# NPL4 homolog, ubiquitin recognition factor (NPLOC4), Sus scrofa

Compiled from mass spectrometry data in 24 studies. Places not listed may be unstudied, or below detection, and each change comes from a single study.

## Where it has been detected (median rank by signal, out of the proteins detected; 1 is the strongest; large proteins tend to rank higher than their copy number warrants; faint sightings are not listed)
- endometrium [no. 1400 of 5100 (1 study)]
- IPEC-J2 cells (Sus scrofa with Salmonella enterica) [no. 880 of 2100 (1 study)]
- caudate nucleus [no. 1400 of 5100 (1 study)]
- ileum [no. 1100 of 3300 (1 study)]
- pancreatic ductal organoids [no. 1800 of 8300 (1 study)]
- cerebral cortex [no. 1400 of 4600 (1 study)]
- pancreas [no. 1800 of 6500 (2 studies, 1500 to 2000)]
- pituitary gland [no. 1800 of 6400 (1 study)]
- peripheral blood mononuclear cells [no. 1200 of 2800 (1 study)]
- skeletal muscle [no. 1300 of 3000 (1 study)]
- IPEC-J2 cells [no. 1000 of 2000 (1 study)]
- granulosa cells [no. 1500 of 3700 (2 studies, 1100 to 1900)]
- longissimus dorsi muscle [no. 1800 of 5100 (1 study)]
- lung [no. 1700 of 4200 (2 studies, 1600 to 1800)]
- liver [no. 2100 of 5600 (1 study)]
- lung [no. 1900 of 4600 (1 study)]
- lung lower lobe [no. 1600 of 3200 (1 study)]
- fermented sausage (Sus scrofa with Lactococcus lactis) [no. 1300 of 1900 (1 study)]
- left atrium [no. 2100 of 5200 (1 study)]
- artery [no. 1400 of 2100 (1 study)]
- duodenum [no. 1800 of 3500 (1 study)]
- left ventricle [no. 2200 of 5000 (1 study)]
- breast [no. 1500 of 2200 (1 study)]
- stomach pylorus [no. 1800 of 3000 (1 study)]
- right ventricle [no. 2300 of 5000 (1 study)]
- lung upper lobe [no. 1700 of 2900 (1 study)]
- right atrium [no. 2300 of 5200 (1 study)]
- distal colon [no. 1900 of 3200 (1 study)]
- kidney [no. 2000 of 3300 (1 study)]
- heart left ventricle [no. 2200 of 3500 (1 study)]
- anterior pituitary cells [no. 2900 of 6400 (1 study)]

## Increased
- 6 months vs 0 months old, large-body Lijiang pigs — longissimus dorsi muscle of large-body Lijiang pigs — 1.9x (n=3)
- 6 months vs 0 months old, small-body Lijiang pigs — longissimus dorsi muscle of small-body Lijiang pigs — 3x (n=3)